## Gimap1 GTPase, IMAP family member 1, Rattus norvegicus

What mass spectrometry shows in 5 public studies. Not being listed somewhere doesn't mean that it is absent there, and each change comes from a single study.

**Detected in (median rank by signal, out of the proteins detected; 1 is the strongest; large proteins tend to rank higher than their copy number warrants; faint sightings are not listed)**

- lung — rank 1700 of 7600 (2 studies, 1100 to 2300)
- glomerulus — rank 2400 of 6200 (1 study)
- skeletal muscle — rank 1900 of 3400 (1 study)
- heart — rank 3500 of 6700 (1 study)
- kidney tubules — rank 3300 of 5900 (1 study)
- kidney — rank 3100 of 5100 (1 study)

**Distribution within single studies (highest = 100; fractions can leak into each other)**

- lung 100, skeletal muscle 47, kidney 23, testis 14

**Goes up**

- hippocampus of 8.5-month-old male rats; NHE6 knockout vs wild type: 1.4-fold (n=7)

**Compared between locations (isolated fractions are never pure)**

- Rattus norvegicus; lung vs kidney: 4.1-fold higher (n=4)
- Rattus norvegicus; leg muscle vs kidney: 2.3-fold higher (n=4)